Cer 18:1;O3/24:0

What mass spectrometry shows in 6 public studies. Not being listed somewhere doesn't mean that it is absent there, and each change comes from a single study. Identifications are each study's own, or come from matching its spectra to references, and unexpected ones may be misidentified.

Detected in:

- fruit (Fragaria x ananassa)	1 study
- intestinal lumen (Homo sapiens)	1 study
- stool (Homo sapiens)	1 study
- RCC4 cells (Homo sapiens)	1 study
- leaf (Lactuca sativa)	1 study
- fruit (Malus domestica)	1 study
- bone marrow-derived macrophages (Mus musculus)	1 study
- leaf (Ocimum basilicum)	1 study
- fruit (Solanum lycopersicum)	1 study

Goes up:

- pansteatitis vs healthy, in males, in adipose tissue of wild-caught male Mozambique tilapia from Loskop Dam: 75× (n=9)

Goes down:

- LPS plus IFNγ vs untreated, in bone marrow-derived macrophages from mice: 2.1× (n=4)
- colorectal cancer vs healthy controls, in human feces: 1.9× (n=30)